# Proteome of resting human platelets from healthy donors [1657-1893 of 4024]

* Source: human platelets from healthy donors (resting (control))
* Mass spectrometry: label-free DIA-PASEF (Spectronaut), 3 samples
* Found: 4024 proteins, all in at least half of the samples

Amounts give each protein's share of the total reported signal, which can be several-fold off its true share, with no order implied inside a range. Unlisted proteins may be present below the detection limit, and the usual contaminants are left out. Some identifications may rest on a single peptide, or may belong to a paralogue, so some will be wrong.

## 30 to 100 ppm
* ABCF2 ATP-binding cassette sub-family F member 2
* ABLIM3 Actin-binding LIM protein 3
* ACBD3 Golgi resident protein GCP60
* ACOT9 Acyl-coenzyme A thioesterase 9, mitochondrial
* ACSL4 Long-chain-fatty-acid--CoA ligase 4
* ACSS2 Acetyl-coenzyme A synthetase, cytoplasmic
* ACTL6A Actin-like protein 6A
* ACYP1 Acylphosphatase-1
* ACYP2 Acylphosphatase-2
* ADRM1 Proteasomal ubiquitin receptor ADRM1
* AIDA Axin interactor, dorsalization-associated protein
* ALDH1A1 Aldehyde dehydrogenase 1A1
* ALDH6A1 Methylmalonate-semialdehyde/malonate-semialdehyde dehydrogenase [acylating], mitochondrial
* ALG5 Dolichyl-phosphate beta-glucosyltransferase
* ANGPT1 Angiopoietin-1
* ANKFY1 Rabankyrin-5
* ANO10 Anoctamin-10
* ANXA1 Annexin A1
* ANXA2 Annexin A2
* AP3S1 AP-3 complex subunit sigma-1
* AP4M1 AP-4 complex subunit mu-1
* ARFGEF2 Brefeldin A-inhibited guanine nucleotide-exchange protein 2
* ARHGAP25 Rho GTPase-activating protein 25
* ARPP19 cAMP-regulated phosphoprotein 19
* ASL Argininosuccinate lyase
* ATG9A Autophagy-related protein 9A
* ATP5F1E/ATP5F1EP2 ATP synthase F(1) complex subunit epsilon, mitochondrial
* BCORL1 BCL-6 corepressor-like protein 1
* BICD2 Protein bicaudal D homolog 2
* BTN3A3 Butyrophilin subfamily 3 member A3
* C2CD2L Phospholipid transfer protein C2CD2L
* CC2D2B Protein CC2D2B
* CCNY Cyclin-Y
* CHID1 Chitinase domain-containing protein 1
* CHUK Inhibitor of nuclear factor kappa-B kinase subunit alpha
* COG4 Conserved oligomeric Golgi complex subunit 4
* COX5A Cytochrome c oxidase subunit 5A, mitochondrial
* CPT2 Carnitine O-palmitoyltransferase 2, mitochondrial
* CRYL1 Lambda-crystallin homolog
* CSNK2B Casein kinase II subunit beta
* CUL2 Cullin-2
* CXCR4 C-X-C chemokine receptor type 4
* DAP Death-associated protein 1
* DAZAP1 DAZ-associated protein 1
* DCAF7 DDB1- and CUL4-associated factor 7
* DDX1 ATP-dependent RNA helicase DDX1
* DEFA1/DEFA3 Neutrophil defensin 1
* DENND4A C-myc promoter-binding protein
* DERL1 Derlin-1
* DGKG Diacylglycerol kinase gamma
* DHCR7 7-dehydrocholesterol reductase
* DHRS7B Dehydrogenase/reductase SDR family member 7B
* DLG3 Disks large homolog 3
* DNAJB2 DnaJ homolog subfamily B member 2
* DNAJC13 DnaJ homolog subfamily C member 13
* DNPEP Aspartyl aminopeptidase
* DOCK5 Dedicator of cytokinesis protein 5
* DRG2 Developmentally-regulated GTP-binding protein 2
* DSP Desmoplakin
* ECPAS Proteasome adapter and scaffold protein ECM29
* EEA1 Early endosome antigen 1
* EFHD2 EF-hand domain-containing protein D2
* EFL1 Elongation factor-like GTPase 1
* EHHADH Peroxisomal bifunctional enzyme
* EIF1AX Eukaryotic translation initiation factor 1A, X-chromosomal
* EIF3E Eukaryotic translation initiation factor 3 subunit E
* EIF3G Eukaryotic translation initiation factor 3 subunit G
* EIF3H Eukaryotic translation initiation factor 3 subunit H
* EIF3J Eukaryotic translation initiation factor 3 subunit J
* EIF4G3 Eukaryotic translation initiation factor 4 gamma 3
* EIF5 Eukaryotic translation initiation factor 5
* EIF6 Eukaryotic translation initiation factor 6
* ELOVL7 Very long chain fatty acid elongase 7
* EML4 Echinoderm microtubule-associated protein-like 4
* ENPP4 Bis(5'-adenosyl)-triphosphatase ENPP4
* EPHX2 Bifunctional epoxide hydrolase 2
* EXOC1 Exocyst complex component 1
* EXOC2 Exocyst complex component 2
* EXOC5 Exocyst complex component 5
* EXOC6B Exocyst complex component 6B
* FAF1 FAS-associated factor 1
* FAHD2A Oxaloacetate tautomerase FAHD2A, mitochondrial
* FAM120A Constitutive coactivator of PPAR-gamma-like protein 1
* FAM177A1 Protein FAM177A1
* FAM234A Protein FAM234A
* FARSA Phenylalanine--tRNA ligase alpha subunit
* FHIP2A FHF complex subunit HOOK interacting protein 2A
* FHL3 Four and a half LIM domains protein 3
* FIBP Acidic fibroblast growth factor intracellular-binding protein
* FNBP1L Formin-binding protein 1-like
* FUT8 Alpha-(1,6)-fucosyltransferase
* GAMT Guanidinoacetate N-methyltransferase
* GBF1 Golgi-specific brefeldin A-resistance guanine nucleotide exchange factor 1
* GCA Grancalcin
* GGH Gamma-glutamyl hydrolase
* GOLGA2 Golgin subfamily A member 2
* GOLIM4 Golgi integral membrane protein 4
* GOLPH3 Golgi phosphoprotein 3
* GSTM2 Glutathione S-transferase Mu 2
* GSTT1 Glutathione S-transferase theta-1
* HDGF Hepatoma-derived growth factor
* HEBP1 Heme-binding protein 1
* HMGCL Hydroxymethylglutaryl-CoA lyase, mitochondrial
* HSD17B11 Estradiol 17-beta-dehydrogenase 11
* IARS1 Isoleucine--tRNA ligase, cytoplasmic
* IARS2 Isoleucine--tRNA ligase, mitochondrial
* IDH3A Isocitrate dehydrogenase [NAD] subunit alpha, mitochondrial
* IFI35 Interferon-induced 35 kDa protein
* IGF2BP2 Insulin-like growth factor 2 mRNA-binding protein 2
* IL18 Interleukin-18
* IMPDH2 Inosine-5'-monophosphate dehydrogenase 2
* IMUP Immortalization up-regulated protein
* IPO9 Importin-9
* ISYNA1 Inositol-3-phosphate synthase 1
* ITPR2 Inositol 1,4,5-trisphosphate-gated calcium channel ITPR2
* ITSN2 Intersectin-2
* JAK1 Tyrosine-protein kinase JAK1
* KARS1 Lysine--tRNA ligase
* KIF13B Kinesin-like protein KIF13B
* KRT7 Keratin, type II cytoskeletal 7
* KSR1 Kinase suppressor of Ras 1
* LAMTOR5 Ragulator complex protein LAMTOR5
* LDAH Lipid droplet-associated hydrolase
* LDLRAP1 Low density lipoprotein receptor adapter protein 1
* LETM1 Mitochondrial proton/calcium exchanger protein
* LIMD1 LIM domain-containing protein 1
* LSS Lanosterol synthase
* LST1 Leukocyte-specific transcript 1 protein
* MAGT1 Dolichyl-diphosphooligosaccharide--protein glycosyltransferase subunit MAGT1
* MAN2A1 Alpha-mannosidase 2
* MAP1S Microtubule-associated protein 1S
* MFSD2B Sphingosine-1-phosphate transporter MFSD2B
* MGST3 Glutathione S-transferase 3, mitochondrial
* MLKL Mixed lineage kinase domain-like protein
* MOB3C MOB kinase activator 3C
* MPRIP Myosin phosphatase Rho-interacting protein
* MSRA Mitochondrial peptide methionine sulfoxide reductase
* MT-ATP6 ATP synthase F(0) complex subunit a
* MT-ND1 NADH-ubiquinone oxidoreductase chain 1
* MYCBP2 E3 ubiquitin-protein ligase MYCBP2
* MYO9B Unconventional myosin-IXb
* NAA10 N-alpha-acetyltransferase 10
* NAA50 N-alpha-acetyltransferase 50
* NAXE NAD(P)H-hydrate epimerase
* NDUFA12 NADH dehydrogenase [ubiquinone] 1 alpha subcomplex subunit 12
* NDUFA6 NADH dehydrogenase [ubiquinone] 1 alpha subcomplex subunit 6
* NDUFA7 NADH dehydrogenase [ubiquinone] 1 alpha subcomplex subunit 7
* NDUFB4 NADH dehydrogenase [ubiquinone] 1 beta subcomplex subunit 4
* NFU1 NFU1 iron-sulfur cluster scaffold homolog, mitochondrial
* NID2 Nidogen-2
* NIF3L1 NIF3-like protein 1
* NIT1 Deaminated glutathione amidase
* NIT2 Omega-amidase NIT2
* NRDC Nardilysin
* NT5C3A Cytosolic 5'-nucleotidase 3A
* NUDT3 Diphosphoinositol polyphosphate phosphohydrolase 1
* NUMB Protein numb homolog
* OSBPL10 Oxysterol-binding protein-related protein 10
* PAAF1 Proteasomal ATPase-associated factor 1
* PCSK6 Proprotein convertase subtilisin/kexin type 6
* PEPD Xaa-Pro dipeptidase
* PEX11B Peroxisomal membrane protein 11B
* PFDN4 Prefoldin subunit 4
* PFKM ATP-dependent 6-phosphofructokinase, muscle type
* PIK3CG Phosphatidylinositol 4,5-bisphosphate 3-kinase catalytic subunit gamma isoform
* PIP4K2C Phosphatidylinositol 5-phosphate 4-kinase type-2 gamma
* PLCB4 1-phosphatidylinositol 4,5-bisphosphate phosphodiesterase beta-4
* PLEKHF2 Pleckstrin homology domain-containing family F member 2
* PLSCR1 Phospholipid scramblase 1
* PMM2 Phosphomannomutase 2
* PMVK Phosphomevalonate kinase
* PNKD Probable thioesterase PNKD
* PPP2R5A Serine/threonine-protein phosphatase 2A 56 kDa regulatory subunit alpha isoform
* PPP5C Serine/threonine-protein phosphatase 5
* PRPS1 Ribose-phosphate pyrophosphokinase 1
* PSMD8 26S proteasome non-ATPase regulatory subunit 8
* PSMD9 26S proteasome non-ATPase regulatory subunit 9
* PSMF1 Proteasome inhibitor PI31 subunit
* RAB35 Ras-related protein Rab-35
* RAB3C Ras-related protein Rab-3C
* RABGGTA Geranylgeranyl transferase type-2 subunit alpha
* RALA Ras-related protein Ral-A
* RANBP6 Ran-binding protein 6
* REV3L DNA polymerase zeta catalytic subunit
* RIC8A Chaperone Ric-8A
* RILPL2 RILP-like protein 2
* RPS16 Small ribosomal subunit protein uS9
* S100A8 Protein S100-A8
* SDC4 Syndecan-4
* SEC11A Signal peptidase complex catalytic subunit SEC11A
* SEC23IP SEC23-interacting protein
* SELENOT Thioredoxin reductase-like selenoprotein T
* SERPINA3 Alpha-1-antichymotrypsin
* SLA2 Src-like-adapter 2
* SLC16A7 Monocarboxylate transporter 2
* SLC25A20 Mitochondrial carnitine/acylcarnitine carrier protein
* SLC50A1 Sugar transporter SWEET1
* SMAP1 Stromal membrane-associated protein 1
* SMS Spermine synthase
* SORT1 Sortilin
* SPN Leukosialin
* SPTA1 Spectrin alpha chain, erythrocytic 1
* SPTLC1 Serine palmitoyltransferase 1
* SRM Spermidine synthase
* STK38L Serine/threonine-protein kinase 38-like
* SUCLG1 Succinate--CoA ligase [ADP/GDP-forming] subunit alpha, mitochondrial
* SUSD1 Sushi domain-containing protein 1
* TAB1 TGF-beta-activated kinase 1 and MAP3K7-binding protein 1
* TBXA2R Thromboxane A2 receptor
* TESC Calcineurin B homologous protein 3
* TFAM Transcription factor A, mitochondrial
* TFRC Transferrin receptor protein 1
* THEM6 Protein THEM6
* TIMM44 Mitochondrial import inner membrane translocase subunit TIM44
* TMX3 Protein disulfide-isomerase TMX3
* TOMM40 Mitochondrial import receptor subunit TOM40 homolog
* TP53I3 Quinone oxidoreductase PIG3
* TRIM21 E3 ubiquitin-protein ligase TRIM21
* TTC1 Tetratricopeptide repeat protein 1
* TUBGCP3 Gamma-tubulin complex component 3
* TXNRD1 Thioredoxin reductase 1, cytoplasmic
* UBE2H Ubiquitin-conjugating enzyme E2 H
* UBE2Q1 Ubiquitin-conjugating enzyme E2 Q1
* UBQLN1 Ubiquilin-1
* UQCRQ Cytochrome b-c1 complex subunit 8
* USP7 Ubiquitin carboxyl-terminal hydrolase 7
* VBP1 Prefoldin subunit 3
* VPS28 Vacuolar protein sorting-associated protein 28 homolog
* VPS36 Vacuolar protein-sorting-associated protein 36
* VPS45 Vacuolar protein sorting-associated protein 45
* VPS52 Vacuolar protein sorting-associated protein 52 homolog
* WASHC4 WASH complex subunit 4
* WASHC5 WASH complex subunit 5
* WDR11 WD repeat-containing protein 11
* WDR37 WD repeat-containing protein 37
* XPO4 Exportin-4
* YOD1 Ubiquitin thioesterase OTU1